Uncharacterized protein At1g21065 (At1g21065), Arabidopsis thaliana

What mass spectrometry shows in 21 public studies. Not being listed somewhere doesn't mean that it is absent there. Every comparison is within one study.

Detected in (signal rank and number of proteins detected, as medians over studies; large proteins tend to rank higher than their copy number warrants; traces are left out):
• rosette — no. 950 of 3800 (3 studies, 620 to 1000)
• seedling — no. 1600 of 4900 (8 studies, middle half 950 to 2300)
• shoot — no. 1800 of 4800 (2 studies, 1600 to 2000)
• leaf — no. 1500 of 3300 (4 studies, 1100 to 1800)
• root — no. 2600 of 7600 (3 studies, 1300 to 2700)
• dry seed — no. 1600 of 2800 (1 study)
• leaf epidermis — no. 1900 of 3700 (1 study)
• leaf epidermis (Arabidopsis thaliana with Fusarium graminearum) — no. 2000 of 3600 (1 study)
• whole plant — no. 2500 of 4800 (2 studies, 2100 to 2800)

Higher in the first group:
• clpc1 mutant vs wild type, in seedlings of Arabidopsis thaliana Col-0: 1.6x (n=3)
• 72 h white light vs 0 h (etiolated), in whole seedlings of Arabidopsis thaliana Col-0 grown 3 days in the dark: 1.9x (n=3)
• 96 h white light vs 0 h (etiolated), in whole seedlings of Arabidopsis thaliana Col-0 grown 3 days in the dark: 1.6x (n=3)

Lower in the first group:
• proUBQ10::sfGFP-MfnG (OMY-producing) vs wild type, in roots of 14-day-old Arabidopsis thaliana seedlings grown on MS Gelzan plates: 2.9x (n=3)
• 150 mM NaCl for 2 days vs untreated, in Col-0, in seedlings of Arabidopsis thaliana Col-0: 3x (n=3)
• cycloheximide (24 h) vs no cycloheximide (24 h), wild type, in 15-day-old Arabidopsis thaliana Col-0 seedlings grown on MS agar with 1% sucrose: 1.8x (n=5)
• nitrogen starvation vs control with nitrogen, in atg7 knockout, in Arabidopsis thaliana plants: 1.5x (n=4)